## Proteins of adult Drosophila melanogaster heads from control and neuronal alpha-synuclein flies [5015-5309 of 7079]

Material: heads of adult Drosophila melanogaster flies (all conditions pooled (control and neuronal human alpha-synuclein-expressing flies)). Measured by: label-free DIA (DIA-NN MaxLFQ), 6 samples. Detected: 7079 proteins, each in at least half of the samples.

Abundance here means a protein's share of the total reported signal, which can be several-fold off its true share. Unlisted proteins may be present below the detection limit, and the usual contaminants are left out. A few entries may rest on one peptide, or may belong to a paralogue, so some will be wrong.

5015. spas (Spastin)	9.8 ppm
5016. Dmel\CG7600 (Protein FAM91A1)	9.8 ppm
5017. Dmel\CG9003 (Uncharacterized protein, isoform B)	9.8 ppm
5018. S2P (Endopeptidase S2P)	9.8 ppm
5019. Spx (Splicing factor 3B subunit 4)	9.8 ppm
5020. EG:125H10.1 (SD17974p)	9.8 ppm
5021. Hat1 (Histone acetyltransferase type B catalytic subunit)	9.7 ppm
5022. MED1 (Mediator of RNA polymerase II transcription subunit 1)	9.7 ppm
5023. Oatp33Ea (Solute carrier organic anion transporter family member)	9.7 ppm
5024. Rrp5 (rRNA biogenesis protein RRP5)	9.7 ppm
5025. zye (Zye)	9.7 ppm
5026. Mybbp1A (Myb-binding protein 1A)	9.7 ppm
5027. Taf4 (Transcription initiation factor TFIID subunit 4)	9.7 ppm
5028. red (LD22649p)	9.7 ppm
5029. Dgp-1 (Dgp-1, isoform A)	9.7 ppm
5030. GstD10 (Glutathione S transferase D10, isoform A)	9.7 ppm
5031. pHCl-1 (pH-sensitive chloride channel 1, isoform N)	9.7 ppm
5032. fs(1)K10 (DNA-binding protein K10)	9.7 ppm
5033. tok (Protein tolkin)	9.7 ppm
5034. Uvrag (UV radiation resistance-associated gene protein)	9.7 ppm
5035. Dmel\CG32163 (N-acetyltransferase domain-containing protein 1)	9.7 ppm
5036. Dmel\CG3719 (EG:132E8.3 protein)	9.7 ppm
5037. fl(2)d (Pre-mRNA-splicing regulator female-lethal(2)D)	9.7 ppm
5038. kmr (Kramer, isoform I)	9.7 ppm
5039. nsl1 (Non-specific lethal 1, isoform M)	9.7 ppm
5040. Doa (Serine/threonine-protein kinase Doa)	9.7 ppm
5041. dsd (Distracted, isoform B)	9.7 ppm
5042. Elk (Eag-like K[+] channel, isoform A)	9.6 ppm
5043. BcDNA:GH19585 (GH19585p)	9.6 ppm
5044. Crtc (CREB-regulated transcription coactivator, isoform B)	9.6 ppm
5045. GNBP2 (Gram-negative bacteria-binding protein 2)	9.6 ppm
5046. Dmel\CG33217 (RE15216p)	9.6 ppm
5047. mal (Molybdenum cofactor sulfurase)	9.6 ppm
5048. Dmel\CG12091 (Protein phosphatase)	9.6 ppm
5049. cta (Guanine nucleotide-binding protein subunit alpha homolog)	9.6 ppm
5050. nonC (Serine/threonine-protein kinase Smg1)	9.6 ppm
5051. Hsc70-2 (Heat shock 70 kDa protein cognate 2)	9.6 ppm
5052. fz2 (Frizzled-2)	9.6 ppm
5053. tex (FI07663p)	9.6 ppm
5054. Meltrin (ADAM metalloprotease)	9.6 ppm
5055. Mgat1 (Alpha1,3-mannose beta1,2-N-acetylglucosaminyltransferase 1)	9.6 ppm
5056. CG5543 (Gastrulation defective protein 1 homolog)	9.6 ppm
5057. Ent1 (Equilibrative nucleoside transporter 1, isoform A)	9.6 ppm
5058. Tmtc4 (Protein O-mannosyl-transferase Tmtc4)	9.6 ppm
5059. Tsc1 (LD23779p)	9.6 ppm
5060. SIDL (Trafficking protein particle complex subunit 10)	9.5 ppm
5061. Dmel\CG14075 (GEO11536p1)	9.5 ppm
5062. Dmel\CG9636 (LD29354p)	9.5 ppm
5063. Obp83g (GEO07581p1)	9.5 ppm
5064. Dmel\CG8008 (Uncharacterized protein, isoform B)	9.5 ppm
5065. Xpd (General transcription and DNA repair factor IIH helicase subunit XPD)	9.5 ppm
5066. bmm (Brummer, isoform B)	9.5 ppm
5067. Nha2 (Na[+]/H[+] hydrogen antiporter 2, isoform B)	9.5 ppm
5068. Vlet (COMM domain-containing protein 10 homolog Vlet)	9.5 ppm
5069. Cyp6v1 (Probable cytochrome P450 6v1)	9.5 ppm
5070. Dmel\CG5196 (Palmitoyltransferase)	9.5 ppm
5071. beat-IIIb (Beaten path IIIb, isoform D)	9.5 ppm
5072. PXo (Solute carrier family 53 member 1)	9.4 ppm
5073. Dmel\CG4607 (RH58543p)	9.4 ppm
5074. Smurf (E3 ubiquitin-protein ligase Smurf1)	9.4 ppm
5075. wapl (Protein wings apart-like)	9.4 ppm
5076. Gbp3 (GEO08278p1)	9.4 ppm
5077. dUTPase (Deoxyuridine 5'-triphosphate nucleotidohydrolase)	9.4 ppm
5078. Dtd (D-aminoacyl-tRNA deacylase)	9.4 ppm
5079. dmGlut (Dietary and metabolic glutamate transporter)	9.4 ppm
5080. snama (Something that sticks like glue, isoform A)	9.4 ppm
5081. dlt (Protein disks lost)	9.4 ppm
5082. Cpr64Ad (Cuticular protein 64Ad)	9.4 ppm
5083. wcd (U3 small nucleolar RNA-associated protein 18 homolog)	9.4 ppm
5084. GluRIA (Glutamate receptor 1)	9.4 ppm
5085. Dmel\CG7379 (Inhibitor of growth protein)	9.4 ppm
5086. DIP-beta (Dpr-interacting protein beta, isoform C)	9.4 ppm
5087. Pkcdelta (Putative protein kinase C delta type homolog)	9.4 ppm
5088. Dmel\CG13994 (E3 ubiquitin-protein ligase PPP1R11)	9.4 ppm
5089. idc (Identity crisis)	9.4 ppm
5090. CG13926 (Protein OPI10 homolog)	9.4 ppm
5091. Dmel\CG12766 (Aldo_ket_red domain-containing protein)	9.3 ppm
5092. Dmel\CG2247 (LD23158p)	9.3 ppm
5093. CG4098-PA (Nudix hydrolase domain-containing protein)	9.3 ppm
5094. pira (FI06413p)	9.3 ppm
5095. Irbp18 (GEO08928p1)	9.3 ppm
5096. Wdr33 (LD24014p)	9.3 ppm
5097. Dmel\CG4610 (Protein MTO1 homolog, mitochondrial)	9.3 ppm
5098. Dmel\CG10903 (18S rRNA (guanine-N(7))-methyltransferase)	9.3 ppm
5099. dlp (Dally-like, isoform A)	9.3 ppm
5100. Dmel\CG5731 (Alpha-galactosidase)	9.3 ppm
5101. gas (carboxylesterase)	9.3 ppm
5102. kek4 (KEKKON4)	9.3 ppm
5103. hob (Protein hobbit)	9.3 ppm
5104. crol (CROL ALPHA)	9.3 ppm
5105. IntS10 (Integrator complex subunit 10)	9.3 ppm
5106. l(1)G0004 (RNA-binding protein pno1)	9.3 ppm
5107. Dmel\CG14301 (FI17806p1)	9.3 ppm
5108. BcDNA:RE01432 (RE01432p)	9.3 ppm
5109. Sry-delta (Serendipity locus protein delta)	9.3 ppm
5110. NC2alpha (Negative cofactor 2alpha)	9.3 ppm
5111. PLCXD (Phosphatidylinositol-specific phospholipase C X domain containing, isoform A)	9.2 ppm
5112. cv-c (Crossveinless c, isoform C)	9.2 ppm
5113. Dmel\CG9701 (Cytosolic beta-glucosidase)	9.2 ppm
5114. Obp57a (General odorant-binding protein 57a)	9.2 ppm
5115. CG3568 (ADP-ribosylarginine hydrolase CG3568)	9.2 ppm
5116. obst-B (BcDNA.GH02976)	9.2 ppm
5117. kar (Karmoisin, isoform B)	9.2 ppm
5118. repo (GH05443p)	9.2 ppm
5119. pit (Probable ATP-dependent RNA helicase pitchoune)	9.2 ppm
5120. obe (Obelus)	9.2 ppm
5121. Gfat1 (Glutamine--fructose-6-phosphate transaminase (isomerizing))	9.2 ppm
5122. sno (Protein strawberry notch)	9.2 ppm
5123. mbl (Protein muscleblind)	9.2 ppm
5124. wash (WASH complex subunit 1)	9.2 ppm
5125. mahj (Protein mahjong)	9.2 ppm
5126. out (BcDNA.LD28120)	9.2 ppm
5127. Sik3 (Non-specific serine/threonine protein kinase)	9.2 ppm
5128. Dmel\CG16756 (lysozyme)	9.2 ppm
5129. a5 (Putative odorant-binding protein A5)	9.2 ppm
5130. Spn31A (MIP05602p)	9.1 ppm
5131. LD05530 (Uncharacterized protein, isoform B)	9.1 ppm
5132. ORMDL (ORM1-like protein)	9.1 ppm
5133. js (Jiangshi, isoform A)	9.1 ppm
5134. Klp68D (Kinesin-like protein Klp68D)	9.1 ppm
5135. scaf6 (LD21442p)	9.1 ppm
5136. botv (Exostosin-3)	9.1 ppm
5137. DIP-zeta (Dpr-interacting protein zeta, isoform A)	9.1 ppm
5138. Dmel\CG15080 (Mucin-5AC)	9.1 ppm
5139. arg (Arginase)	9.1 ppm
5140. NPFR (Neuropeptide F receptor)	9.1 ppm
5141. Trs33 (Trafficking protein particle complex subunit 6B)	9.1 ppm
5142. Dmel\CG4409 (Protein G12)	9.1 ppm
5143. nej (Histone acetyltransferase)	9.1 ppm
5144. CenG1A (Centaurin-gamma-1A)	9.1 ppm
5145. Dmel\CG42240 (Uncharacterized protein, isoform B)	9.1 ppm
5146. Cnot4 (CCR4-NOT transcription complex subunit 4, isoform K)	9 ppm
5147. Dmel\CG3511 (peptidylprolyl isomerase)	9 ppm
5148. Utx (LD02225p)	9 ppm
5149. Atg1 (Non-specific serine/threonine protein kinase)	9 ppm
5150. Mct1 (EG:103B4.3 protein)	9 ppm
5151. Dmel\CG5646 (SD08189p)	9 ppm
5152. pns (Pinstripe, isoform A)	9 ppm
5153. TBCC (Tubulin-folding cofactor C)	9 ppm
5154. Rab27 (EG:80H7.4 protein)	9 ppm
5155. Dmel\CG9747 (GH07782p)	9 ppm
5156. Pfdn2 (Probable prefoldin subunit 2)	9 ppm
5157. Cirl (Latrophilin Cirl)	9 ppm
5158. Fip1 (FIP1-like 1 protein)	9 ppm
5159. CG13812 (Uncharacterized protein, isoform C)	9 ppm
5160. BG:DS09218.3 (GEO06505p1)	9 ppm
5161. Nnp-1 (Ribosomal RNA processing protein 1 homolog)	9 ppm
5162. Rrp6 (Exosome complex component 10 homolog)	9 ppm
5163. EDTP (Egg-derived tyrosine phosphatase, isoform C)	9 ppm
5164. Dmel\CG10011 (ANK_REP_REGION domain-containing protein)	9 ppm
5165. CG12432 (Uncharacterized protein, isoform C)	8.9 ppm
5166. Dmel\CG9147 (Uncharacterized protein, isoform A)	8.9 ppm
5167. Art8 (Arginine methyltransferase 8)	8.9 ppm
5168. mrj (Mrj, isoform E)	8.9 ppm
5169. IP3K2 (Kinase)	8.9 ppm
5170. Dmel\CG13654 (Uncharacterized protein, isoform A)	8.9 ppm
5171. slif (LD37241p)	8.9 ppm
5172. Dmel\CG13605 (LP20373p)	8.9 ppm
5173. Cln3 (Battenin)	8.9 ppm
5174. Dmel\CG10984 (Uncharacterized protein, isoform B)	8.9 ppm
5175. beat-VI (Beat VI)	8.9 ppm
5176. CT11439 (Leucine-rich repeat-containing protein 59)	8.9 ppm
5177. Tcs4 (Probable tRNA N6-adenosine threonylcarbamoyltransferase, mitochondrial)	8.9 ppm
5178. FER (Tyrosine-protein kinase Fer)	8.9 ppm
5179. Kcmf1 (E3 ubiquitin-protein ligase Kcmf1)	8.9 ppm
5180. Dmel\CG3008 (Serine/threonine-protein kinase RIO3)	8.9 ppm
5181. Dmel\CG9117 (Metallo-beta-lactamase domain-containing protein 1)	8.9 ppm
5182. ADD1 (DNA helicase)	8.9 ppm
5183. Vago (Protein Vago)	8.9 ppm
5184. mib1 (E3 ubiquitin-protein ligase mind-bomb)	8.9 ppm
5185. Dim1 (Thioredoxin-like protein)	8.9 ppm
5186. Ns2 (Nucleolar GTP-binding protein 2)	8.9 ppm
5187. Heatr1 (HEAT repeat-containing protein 1 homolog)	8.9 ppm
5188. SMSr (Ceramide phosphoethanolamine synthase)	8.8 ppm
5189. DSCR3 (Vacuolar protein sorting-associated protein 26C)	8.8 ppm
5190. CG2909 (ADP-ribosylarginine hydrolase CG2909)	8.8 ppm
5191. CG4751 (MPN domain-containing protein CG4751)	8.8 ppm
5192. PNKP (FI07206p)	8.8 ppm
5193. CarT (Carcinine transporter)	8.8 ppm
5194. mof (Histone acetyltransferase MOF)	8.8 ppm
5195. Dmel\CG11123 (RH42110p)	8.8 ppm
5196. Tango2 (Transport and Golgi organization protein 2)	8.8 ppm
5197. Vhl (Protein Vhl)	8.8 ppm
5198. CG10982 (Uncharacterized protein, isoform B)	8.8 ppm
5199. Lk6 (non-specific serine/threonine protein kinase)	8.8 ppm
5200. CG5033 (Ribosome biogenesis protein BOP1 homolog)	8.8 ppm
5201. CG43867 (Uncharacterized protein CG43867)	8.8 ppm
5202. oys (Lysophospholipid acyltransferase 6)	8.8 ppm
5203. Dmel\CG5399 (GH25158p)	8.8 ppm
5204. Larp7 (La ribonucleoprotein domain family member 7)	8.8 ppm
5205. Sps2 (Selenide, water dikinase 2)	8.8 ppm
5206. cDIP (Common Dpr-interacting protein)	8.8 ppm
5207. lt (Vacuolar protein sorting-associated protein 41 homolog)	8.8 ppm
5208. Tango10 (HL07962p)	8.8 ppm
5209. Dmel\CG4338 (18S rRNA aminocarboxypropyltransferase)	8.7 ppm
5210. Dmel\CG3500 (Protein TEX261)	8.7 ppm
5211. Ack-like (Activated Cdc42 kinase-like)	8.7 ppm
5212. Dmel\CG13659 (IP11858p)	8.7 ppm
5213. Dmel\CG10702 (Receptor protein-tyrosine kinase)	8.7 ppm
5214. DS00929.7 (Fibrinogen C-terminal domain-containing protein)	8.7 ppm
5215. Obp56a (General odorant-binding protein 56a)	8.7 ppm
5216. tub (Protein Tube)	8.7 ppm
5217. SWIP (WASH complex subunit 4)	8.7 ppm
5218. beat-Vc (Beaten path Vc)	8.7 ppm
5219. tapas (Tapas, isoform B)	8.7 ppm
5220. CG13191 (LYR motif-containing protein 2)	8.7 ppm
5221. Pc (Polycomb group protein Pc)	8.7 ppm
5222. R5_2R:11947059..11948303 (LD33689p)	8.7 ppm
5223. Hnf4 (Transcription factor HNF-4 homolog)	8.7 ppm
5224. east (EG:133E12.4 protein)	8.7 ppm
5225. Sap130 (Sin3A-associated protein 130, isoform C)	8.7 ppm
5226. CG12436 (Adenylate cyclase)	8.7 ppm
5227. GH20028p (NFX1-type zinc finger-containing protein 1)	8.6 ppm
5228. CG18546 (Uncharacterized protein, isoform B)	8.6 ppm
5229. Dmel\CG2124 (CG2124)	8.6 ppm
5230. ste14 (Protein-S-isoprenylcysteine O-methyltransferase)	8.6 ppm
5231. Rai1 (Decapping and exoribonuclease protein Rai1)	8.6 ppm
5232. Dmel\CG32640 (J domain-containing protein)	8.6 ppm
5233. gig (Gigas, isoform A)	8.6 ppm
5234. X11L (X11L, isoform F)	8.6 ppm
5235. Dmel\CG15514 (LD24318p)	8.6 ppm
5236. Dmel\CG15930 (Tudor domain-containing protein)	8.6 ppm
5237. CG10162 (Tr-type G domain-containing protein)	8.6 ppm
5238. Dmel\CG9667 (RE31520p)	8.5 ppm
5239. vls (Protein valois)	8.5 ppm
5240. Ant2 (ADP/ATP translocase)	8.5 ppm
5241. Dmel\CG1317 (RING-type E3 ubiquitin transferase)	8.5 ppm
5242. CG6550 (Threonylcarbamoyladenosine tRNA methylthiotransferase)	8.5 ppm
5243. Hsf (Heat shock factor protein)	8.5 ppm
5244. Dmel\CG7488 (GTPase Era, mitochondrial)	8.5 ppm
5245. oxt (Xylosyltransferase oxt)	8.5 ppm
5246. Dmel\CG9986 (LD27564p)	8.5 ppm
5247. side-IV (Sidestep IV, isoform C)	8.5 ppm
5248. Dmel\CG11920 (FI08810p)	8.5 ppm
5249. nuf (Nuclear fallout, isoform J)	8.5 ppm
5250. Dmel\CG15160 (Uncharacterized protein, isoform C)	8.5 ppm
5251. Dmel\CG17364 (Uncharacterized protein, isoform C)	8.5 ppm
5252. RfC38 (Replication factor C 38kD subunit, isoform A)	8.5 ppm
5253. Dmel\CG13658 (CHK domain-containing protein)	8.5 ppm
5254. vir (Protein virilizer)	8.5 ppm
5255. Dmel\CG33965 (RT07682p)	8.5 ppm
5256. Dmel\CG10514 (LP23833p)	8.5 ppm
5257. Dmel\CG12502 (Uncharacterized protein, isoform B)	8.4 ppm
5258. CG18508 (UPF0729 protein CG18508)	8.4 ppm
5259. GLaz (Glial lazarillo, isoform A)	8.4 ppm
5260. IntS9 (Integrator complex subunit 9)	8.4 ppm
5261. Syx16 (Syntaxin 16)	8.4 ppm
5262. Syf2 (Pre-mRNA-splicing factor Syf2)	8.4 ppm
5263. Dmel\CG5144 (Arginine kinase)	8.4 ppm
5264. srp (Box A-binding factor)	8.4 ppm
5265. SCCRO4 (DCN1-like protein 4)	8.4 ppm
5266. Zip48C (CG13189 protein)	8.4 ppm
5267. Dmel\CG9356 (GH05665p)	8.4 ppm
5268. defl (Integrator complex subunit 7)	8.4 ppm
5269. Eaf6 (Chromatin modification-related protein MEAF6)	8.4 ppm
5270. CG2396 (FI03455p)	8.4 ppm
5271. Dmel\CG18787 (C3H1-type domain-containing protein)	8.4 ppm
5272. Dmel\CG13384 (Uncharacterized protein, isoform C)	8.4 ppm
5273. Dmel\CG34382 (LP17019p)	8.4 ppm
5274. CG17341 (Uncharacterized protein, isoform E)	8.4 ppm
5275. bond (Elongation of very long chain fatty acids protein)	8.4 ppm
5276. Taf1 (Transcription initiation factor TFIID subunit 1)	8.4 ppm
5277. l(3)07882 (Nucleolar protein 14 homolog)	8.4 ppm
5278. Prestin (FI18412p1)	8.3 ppm
5279. GV1 (GV1, isoform A)	8.3 ppm
5280. Df31 (Anon1A4)	8.3 ppm
5281. CT28709 (Uncharacterized protein, isoform A)	8.3 ppm
5282. Kdm3 (Lysine-specific demethylase 3)	8.3 ppm
5283. stan (Protocadherin-like wing polarity protein stan)	8.3 ppm
5284. cg7879 (FI22004p1)	8.3 ppm
5285. Srpk79D (Serine-arginine protein kinase at 79D, isoform K)	8.3 ppm
5286. loco (Regulator of G-protein signaling loco)	8.3 ppm
5287. mtTFB2 (Dimethyladenosine transferase 2, mitochondrial)	8.3 ppm
5288. xit (Probable dolichyl pyrophosphate Glc1Man9GlcNAc2 alpha-1,3-glucosyltransferase)	8.3 ppm
5289. Jra (Transcription factor Jra)	8.3 ppm
5290. CG11008 (Uncharacterized protein, isoform A)	8.3 ppm
5291. Cyp4e1 (Probable cytochrome P450 4e1)	8.3 ppm
5292. Dmel\CG10343 (GM16226p)	8.3 ppm
5293. Dmel\CG14966 (RE68649p)	8.3 ppm
5294. Gug (Grunge, isoform J)	8.3 ppm
5295. Irbp (ATP-dependent DNA helicase 2 subunit 1)	8.2 ppm
5296. Upf2 (RE04053p)	8.2 ppm
5297. MESR3 (Misexpression suppressor of ras 3, isoform B)	8.2 ppm
5298. Dmel\CG10877 (LP04613p)	8.2 ppm
5299. Dmel\CG42260 (Uncharacterized protein, isoform E)	8.2 ppm
5300. morgue (E2 ubiquitin-conjugating enzyme)	8.2 ppm
5301. Myb (Myb protein)	8.2 ppm
5302. Dmel\CG9427 (GH19763p)	8.2 ppm
5303. Dmel\CG5886 (GH01188p)	8.2 ppm
5304. Dmel\CG6769 (LD10434p)	8.2 ppm
5305. Dmel\CG4853 (FI05912p)	8.2 ppm
5306. Mettl9 (GH17155p)	8.2 ppm
5307. Dmel\CG14196 (IP13170p)	8.2 ppm
5308. Csas (CMP-sialic acid synthase)	8.2 ppm
5309. MED16 (Mediator of RNA polymerase II transcription subunit 16)	8.2 ppm